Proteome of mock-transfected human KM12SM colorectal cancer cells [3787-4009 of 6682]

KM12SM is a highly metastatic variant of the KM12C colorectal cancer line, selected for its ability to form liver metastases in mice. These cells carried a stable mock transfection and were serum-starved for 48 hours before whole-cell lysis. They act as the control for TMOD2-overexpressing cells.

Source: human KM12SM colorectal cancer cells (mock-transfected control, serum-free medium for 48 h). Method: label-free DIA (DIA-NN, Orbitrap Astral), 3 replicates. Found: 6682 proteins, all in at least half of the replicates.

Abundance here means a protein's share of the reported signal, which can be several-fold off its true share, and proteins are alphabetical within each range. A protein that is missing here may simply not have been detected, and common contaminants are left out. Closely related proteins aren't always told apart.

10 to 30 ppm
{"Gene": "AARSD1", "Description": "Alanyl-tRNA editing protein Aarsd1"}
{"Gene": "ACAD10", "Description": "Acyl-CoA dehydrogenase family member 10"}
{"Gene": "ACTR1B", "Description": "Beta-centractin"}
{"Gene": "ALKBH5", "Description": "RNA demethylase ALKBH5"}
{"Gene": "AMFR", "Description": "E3 ubiquitin-protein ligase AMFR"}
{"Gene": "ANKRD17", "Description": "Ankyrin repeat domain-containing protein 17"}
{"Gene": "ANO6", "Description": "Anoctamin-6"}
{"Gene": "APTX", "Description": "Aprataxin"}
{"Gene": "ARHGAP27", "Description": "Rho GTPase-activating protein 27"}
{"Gene": "ARHGAP5", "Description": "Rho GTPase-activating protein 5"}
{"Gene": "ARHGEF10", "Description": "Rho guanine nucleotide exchange factor 10"}
{"Gene": "ARL5B", "Description": "ADP-ribosylation factor-like protein 5B"}
{"Gene": "ARPIN", "Description": "Arpin"}
{"Gene": "ATG7", "Description": "Ubiquitin-like modifier-activating enzyme ATG7"}
{"Gene": "AUP1", "Description": "Lipid droplet-regulating VLDL assembly factor AUP1"}
{"Gene": "AURKA", "Description": "Aurora kinase A"}
{"Gene": "BARGIN", "Description": "Bargin"}
{"Gene": "BAZ1A", "Description": "Bromodomain adjacent to zinc finger domain protein 1A"}
{"Gene": "BBX", "Description": "HMG box transcription factor BBX"}
{"Gene": "BCAR1", "Description": "Breast cancer anti-estrogen resistance protein 1"}
{"Gene": "BCKDHB", "Description": "2-oxoisovalerate dehydrogenase subunit beta, mitochondrial"}
{"Gene": "BCL10", "Description": "B-cell lymphoma/leukemia 10"}
{"Gene": "BCL7B", "Description": "B-cell CLL/lymphoma 7 protein family member B"}
{"Gene": "BCORL1", "Description": "BCL-6 corepressor-like protein 1"}
{"Gene": "BIRC2", "Description": "Baculoviral IAP repeat-containing protein 2"}
{"Gene": "BLM", "Description": "RecQ-like DNA helicase BLM"}
{"Gene": "BRD2", "Description": "Bromodomain-containing protein 2"}
{"Gene": "BRD3", "Description": "Bromodomain-containing protein 3"}
{"Gene": "C2CD5", "Description": "C2 domain-containing protein 5"}
{"Gene": "CAMK2G", "Description": "Calcium/calmodulin-dependent protein kinase type II subunit gamma"}
{"Gene": "CAMSAP3", "Description": "Calmodulin-regulated spectrin-associated protein 3"}
{"Gene": "CBL", "Description": "E3 ubiquitin-protein ligase CBL"}
{"Gene": "CCDC137", "Description": "Coiled-coil domain-containing protein 137"}
{"Gene": "CCNDBP1", "Description": "Cyclin-D1-binding protein 1"}
{"Gene": "CCNK", "Description": "Cyclin-K"}
{"Gene": "CDC27", "Description": "Cell division cycle protein 27 homolog"}
{"Gene": "CDCA5", "Description": "Sororin"}
{"Gene": "CHAF1B", "Description": "Chromatin assembly factor 1 subunit B"}
{"Gene": "CHEK1", "Description": "Serine/threonine-protein kinase Chk1"}
{"Gene": "CLCC1", "Description": "Chloride channel CLIC-like protein 1"}
{"Gene": "CLCN7", "Description": "H(+)/Cl(-) exchange transporter 7"}
{"Gene": "CLYBL", "Description": "Citramalyl-CoA lyase, mitochondrial"}
{"Gene": "CNNM4", "Description": "Metal transporter CNNM4"}
{"Gene": "COX6B1", "Description": "Cytochrome c oxidase subunit 6B1"}
{"Gene": "CTSS", "Description": "Cathepsin S"}
{"Gene": "DDX31", "Description": "ATP-dependent DNA helicase DDX31"}
{"Gene": "DMAC2L", "Description": "ATP synthase subunit s, mitochondrial"}
{"Gene": "DNTTIP1", "Description": "Deoxynucleotidyltransferase terminal-interacting protein 1"}
{"Gene": "DPP7", "Description": "Dipeptidyl peptidase 2"}
{"Gene": "DSCC1", "Description": "Sister chromatid cohesion protein DCC1"}
{"Gene": "DSN1", "Description": "Kinetochore-associated protein DSN1 homolog"}
{"Gene": "DYNLT3", "Description": "Dynein light chain Tctex-type 3"}
{"Gene": "EDEM3", "Description": "ER degradation-enhancing alpha-mannosidase-like protein 3"}
{"Gene": "EIF1AD", "Description": "Probable RNA-binding protein EIF1AD"}
{"Gene": "ELP4", "Description": "Elongator complex protein 4"}
{"Gene": "EPN1", "Description": "Epsin-1"}
{"Gene": "ERCC3", "Description": "General transcription and DNA repair factor IIH helicase/translocase subunit XPB"}
{"Gene": "EXT2", "Description": "Exostosin-2"}
{"Gene": "FA2H", "Description": "Fatty acid 2-hydroxylase"}
{"Gene": "FAM111B", "Description": "Serine protease FAM111B"}
{"Gene": "FCHO2", "Description": "F-BAR domain only protein 2"}
{"Gene": "FOXJ3", "Description": "Forkhead box protein J3"}
{"Gene": "GADD45GIP1", "Description": "Large ribosomal subunit protein mL64"}
{"Gene": "GATD1", "Description": "Glutamine amidotransferase-like class 1 domain-containing protein 1"}
{"Gene": "GCDH", "Description": "Glutaryl-CoA dehydrogenase, mitochondrial"}
{"Gene": "GLUL", "Description": "Glutamine synthetase"}
{"Gene": "GNAI3", "Description": "Guanine nucleotide-binding protein G(i) subunit alpha-3"}
{"Gene": "GNPAT", "Description": "Dihydroxyacetone phosphate acyltransferase"}
{"Gene": "GSDMB", "Description": "Gasdermin-B"}
{"Gene": "GSTCD", "Description": "Glutathione S-transferase C-terminal domain-containing protein"}
{"Gene": "GTPBP6", "Description": "Putative GTP-binding protein 6"}
{"Gene": "HAUS8", "Description": "HAUS augmin-like complex subunit 8"}
{"Gene": "HECTD1", "Description": "E3 ubiquitin-protein ligase HECTD1"}
{"Gene": "HERC1", "Description": "Probable E3 ubiquitin-protein ligase HERC1"}
{"Gene": "HSD17B8", "Description": "(3R)-3-hydroxyacyl-CoA dehydrogenase"}
{"Gene": "ICAM1", "Description": "Intercellular adhesion molecule 1"}
{"Gene": "IKBKG", "Description": "NF-kappa-B essential modulator"}
{"Gene": "IMP4", "Description": "U3 small nucleolar ribonucleoprotein protein IMP4"}
{"Gene": "INTS1", "Description": "Integrator complex subunit 1"}
{"Gene": "INTS4", "Description": "Integrator complex subunit 4"}
{"Gene": "IQGAP3", "Description": "Ras GTPase-activating-like protein IQGAP3"}
{"Gene": "ITPA", "Description": "Inosine triphosphate pyrophosphatase"}
{"Gene": "ITSN1", "Description": "Intersectin-1"}
{"Gene": "KDM3B", "Description": "Lysine-specific demethylase 3B"}
{"Gene": "KIF15", "Description": "Kinesin-like protein KIF15"}
{"Gene": "KYAT1", "Description": "Kynurenine--oxoglutarate transaminase 1"}
{"Gene": "LAMA3", "Description": "Laminin subunit alpha-3"}
{"Gene": "LRCH1", "Description": "Leucine-rich repeat and calponin homology domain-containing protein 1"}
{"Gene": "LRRC8A", "Description": "Volume-regulated anion channel subunit LRRC8A"}
{"Gene": "MADD", "Description": "MAP kinase-activating death domain protein"}
{"Gene": "MAP3K4", "Description": "Mitogen-activated protein kinase kinase kinase 4"}
{"Gene": "MAPK13", "Description": "Mitogen-activated protein kinase 13"}
{"Gene": "MAPK8", "Description": "Mitogen-activated protein kinase 8"}
{"Gene": "MAPKAP1", "Description": "Target of rapamycin complex 2 subunit MAPKAP1"}
{"Gene": "MCF2L", "Description": "Guanine nucleotide exchange factor DBS"}
{"Gene": "MCM3AP", "Description": "Germinal-center associated nuclear protein"}
{"Gene": "MED23", "Description": "Mediator of RNA polymerase II transcription subunit 23"}
{"Gene": "METTL2B/METTL2A", "Description": "tRNA N(3)-cytidine methyltransferase METTL2B"}
{"Gene": "MGAT1", "Description": "Alpha-1,3-mannosyl-glycoprotein 2-beta-N-acetylglucosaminyltransferase"}
{"Gene": "MLF2", "Description": "Myeloid leukemia factor 2"}
{"Gene": "MLX", "Description": "Max-like protein X"}
{"Gene": "MSRA", "Description": "Mitochondrial peptide methionine sulfoxide reductase"}
{"Gene": "MTIF3", "Description": "Translation initiation factor IF-3, mitochondrial"}
{"Gene": "MTMR1", "Description": "Phosphatidylinositol-3-phosphate phosphatase MTMR1"}
{"Gene": "MYD88", "Description": "Myeloid differentiation primary response protein MyD88"}
{"Gene": "NAGA", "Description": "Alpha-N-acetylgalactosaminidase"}
{"Gene": "NAGLU", "Description": "Alpha-N-acetylglucosaminidase"}
{"Gene": "NAPG", "Description": "Gamma-soluble NSF attachment protein"}
{"Gene": "NDUFB8", "Description": "NADH dehydrogenase [ubiquinone] 1 beta subcomplex subunit 8, mitochondrial"}
{"Gene": "NHERF2", "Description": "Na(+)/H(+) exchange regulatory cofactor NHE-RF2"}
{"Gene": "NOTCH2", "Description": "Neurogenic locus notch homolog protein 2"}
{"Gene": "NRF1", "Description": "Nuclear respiratory factor 1"}
{"Gene": "NUDCD3", "Description": "NudC domain-containing protein 3"}
{"Gene": "NVL", "Description": "Nuclear valosin-containing protein-like"}
{"Gene": "OCRL", "Description": "Inositol polyphosphate 5-phosphatase OCRL"}
{"Gene": "ORC5", "Description": "Origin recognition complex subunit 5"}
{"Gene": "ORC6", "Description": "Origin recognition complex subunit 6"}
{"Gene": "OTUD4", "Description": "OTU domain-containing protein 4"}
{"Gene": "PAFAH1B2", "Description": "Platelet-activating factor acetylhydrolase IB subunit alpha2"}
{"Gene": "PAK4", "Description": "Serine/threonine-protein kinase PAK 4"}
{"Gene": "PAK6", "Description": "Serine/threonine-protein kinase PAK 6"}
{"Gene": "PALD1", "Description": "Paladin"}
{"Gene": "PALS1", "Description": "Protein PALS1"}
{"Gene": "PARP14", "Description": "Protein mono-ADP-ribosyltransferase PARP14"}
{"Gene": "PATJ", "Description": "InaD-like protein"}
{"Gene": "PAXBP1", "Description": "PAX3- and PAX7-binding protein 1"}
{"Gene": "PDCL", "Description": "Phosducin-like protein"}
{"Gene": "PDK1", "Description": "[Pyruvate dehydrogenase (acetyl-transferring)] kinase isozyme 1, mitochondrial"}
{"Gene": "PDLIM7", "Description": "PDZ and LIM domain protein 7"}
{"Gene": "PI4KA", "Description": "Phosphatidylinositol 4-kinase alpha"}
{"Gene": "PIP4K2B", "Description": "Phosphatidylinositol 5-phosphate 4-kinase type-2 beta"}
{"Gene": "PIWIL1", "Description": "Piwi-like protein 1"}
{"Gene": "PLSCR1", "Description": "Phospholipid scramblase 1"}
{"Gene": "PML", "Description": "Protein PML"}
{"Gene": "PNO1", "Description": "RNA-binding protein PNO1"}
{"Gene": "POLRMT", "Description": "DNA-directed RNA polymerase, mitochondrial"}
{"Gene": "PPIL2", "Description": "RING-type E3 ubiquitin-protein ligase PPIL2"}
{"Gene": "PPP4R2", "Description": "Serine/threonine-protein phosphatase 4 regulatory subunit 2"}
{"Gene": "PROSER2", "Description": "Proline and serine-rich protein 2"}
{"Gene": "PRR15", "Description": "Proline-rich protein 15"}
{"Gene": "PSME4", "Description": "Proteasome activator complex subunit 4"}
{"Gene": "PTRH2", "Description": "Peptidyl-tRNA hydrolase 2, mitochondrial"}
{"Gene": "RABEP1", "Description": "Rab GTPase-binding effector protein 1"}
{"Gene": "RAD54B", "Description": "DNA repair and recombination protein RAD54B"}
{"Gene": "REEP3", "Description": "Receptor expression-enhancing protein 3"}
{"Gene": "RIOK3", "Description": "Serine/threonine-protein kinase RIO3"}
{"Gene": "RIOX2", "Description": "Ribosomal oxygenase 2"}
{"Gene": "RIPK2", "Description": "Receptor-interacting serine/threonine-protein kinase 2"}
{"Gene": "RMC1", "Description": "Regulator of MON1-CCZ1 complex"}
{"Gene": "RMND1", "Description": "Required for meiotic nuclear division protein 1 homolog"}
{"Gene": "RNGTT", "Description": "mRNA-capping enzyme"}
{"Gene": "RPAP1", "Description": "RNA polymerase II-associated protein 1"}
{"Gene": "SAP30", "Description": "Histone deacetylase complex subunit SAP30"}
{"Gene": "SATB1", "Description": "DNA-binding protein SATB1"}
{"Gene": "SCAF1", "Description": "Splicing factor, arginine/serine-rich 19"}
{"Gene": "SCN5A", "Description": "Sodium channel protein type 5 subunit alpha"}
{"Gene": "SEPTIN10", "Description": "Septin-10"}
{"Gene": "SERINC1", "Description": "Serine incorporator 1"}
{"Gene": "SFSWAP", "Description": "Splicing factor, suppressor of white-apricot homolog"}
{"Gene": "SFT2D2", "Description": "Vesicle transport protein SFT2B"}
{"Gene": "SH3BP4", "Description": "SH3 domain-binding protein 4"}
{"Gene": "SKIL", "Description": "Ski-like protein"}
{"Gene": "SLC25A17", "Description": "Peroxisomal membrane protein PMP34"}
{"Gene": "SLC39A10", "Description": "Zinc transporter ZIP10"}
{"Gene": "SNAPIN", "Description": "SNARE-associated protein Snapin"}
{"Gene": "SNX4", "Description": "Sorting nexin-4"}
{"Gene": "SPATS2", "Description": "Spermatogenesis-associated serine-rich protein 2"}
{"Gene": "SPEN", "Description": "Msx2-interacting protein"}
{"Gene": "SREK1", "Description": "Splicing regulatory glutamine/lysine-rich protein 1"}
{"Gene": "SRFBP1", "Description": "Serum response factor-binding protein 1"}
{"Gene": "STK38L", "Description": "Serine/threonine-protein kinase 38-like"}
{"Gene": "STRN", "Description": "Striatin"}
{"Gene": "STXBP1", "Description": "Syntaxin-binding protein 1"}
{"Gene": "TAB1", "Description": "TGF-beta-activated kinase 1 and MAP3K7-binding protein 1"}
{"Gene": "TAOK1", "Description": "Serine/threonine-protein kinase TAO1"}
{"Gene": "TCAF1", "Description": "TRPM8 channel-associated factor 1"}
{"Gene": "TCEAL4", "Description": "Transcription elongation factor A protein-like 4"}
{"Gene": "TCF25", "Description": "Ribosome quality control complex subunit TCF25"}
{"Gene": "TIMM29", "Description": "Mitochondrial import inner membrane translocase subunit Tim29"}
{"Gene": "TIMMDC1", "Description": "Complex I assembly factor TIMMDC1, mitochondrial"}
{"Gene": "TM7SF3", "Description": "Transmembrane 7 superfamily member 3"}
{"Gene": "TMEM65", "Description": "Transmembrane protein 65"}
{"Gene": "TMEM97", "Description": "Sigma intracellular receptor 2"}
{"Gene": "TMF1", "Description": "TATA element modulatory factor"}
{"Gene": "TOMM40L", "Description": "Mitochondrial import receptor subunit TOM40B"}
{"Gene": "TP53I3", "Description": "Quinone oxidoreductase PIG3"}
{"Gene": "TRA2A", "Description": "Transformer-2 protein homolog alpha"}
{"Gene": "TRAPPC8", "Description": "Trafficking protein particle complex subunit 8"}
{"Gene": "TRIM24", "Description": "Transcription intermediary factor 1-alpha"}
{"Gene": "TRIM56", "Description": "E3 ubiquitin-protein ligase TRIM56"}
{"Gene": "TRIP12", "Description": "E3 ubiquitin-protein ligase TRIP12"}
{"Gene": "TTF2", "Description": "Transcription termination factor 2"}
{"Gene": "TUBGCP4", "Description": "Gamma-tubulin complex component 4"}
{"Gene": "TYW1", "Description": "S-adenosyl-L-methionine-dependent tRNA 4-demethylwyosine synthase TYW1"}
{"Gene": "UBAC1", "Description": "Ubiquitin-associated domain-containing protein 1"}
{"Gene": "UBE2G1", "Description": "Ubiquitin-conjugating enzyme E2 G1"}
{"Gene": "UFM1", "Description": "Ubiquitin-fold modifier 1"}
{"Gene": "UNC13B", "Description": "Protein unc-13 homolog B"}
{"Gene": "USP19", "Description": "Ubiquitin carboxyl-terminal hydrolase 19"}
{"Gene": "USP47", "Description": "Ubiquitin carboxyl-terminal hydrolase 47"}
{"Gene": "USP48", "Description": "Ubiquitin carboxyl-terminal hydrolase 48"}
{"Gene": "VCPIP1", "Description": "Deubiquitinating protein VCPIP1"}
{"Gene": "VIRMA", "Description": "Protein virilizer homolog"}
{"Gene": "VKORC1", "Description": "Vitamin K epoxide reductase complex subunit 1"}
{"Gene": "VMA12", "Description": "Vacuolar ATPase assembly protein VMA12"}
{"Gene": "VPS33A", "Description": "Vacuolar protein sorting-associated protein 33A"}
{"Gene": "VRK3", "Description": "Serine/threonine-protein kinase VRK3"}
{"Gene": "WDR45B", "Description": "WD repeat domain phosphoinositide-interacting protein 3"}
{"Gene": "WDR6", "Description": "tRNA (34-2'-O)-methyltransferase regulator WDR6"}
{"Gene": "WDR81", "Description": "WD repeat-containing protein 81"}
{"Gene": "WIPF2", "Description": "WAS/WASL-interacting protein family member 2"}
{"Gene": "WRN", "Description": "Bifunctional 3'-5' exonuclease/ATP-dependent helicase WRN"}
{"Gene": "XAB2", "Description": "Pre-mRNA-splicing factor SYF1"}
{"Gene": "XIAP", "Description": "E3 ubiquitin-protein ligase XIAP"}
{"Gene": "YIF1B", "Description": "Protein YIF1B"}
{"Gene": "YTHDC1", "Description": "YTH domain-containing protein 1"}
{"Gene": "YTHDF1", "Description": "YTH domain-containing family protein 1"}
{"Gene": "ZBTB7A", "Description": "Zinc finger and BTB domain-containing protein 7A"}
{"Gene": "ZC3H14", "Description": "Zinc finger CCCH domain-containing protein 14"}
{"Gene": "ZC3H7B", "Description": "Zinc finger CCCH domain-containing protein 7B"}
{"Gene": "ZDHHC20", "Description": "Palmitoyltransferase ZDHHC20"}
{"Gene": "ZFP91", "Description": "E3 ubiquitin-protein ligase ZFP91"}
{"Gene": "ZNF292", "Description": "Zinc finger protein 292"}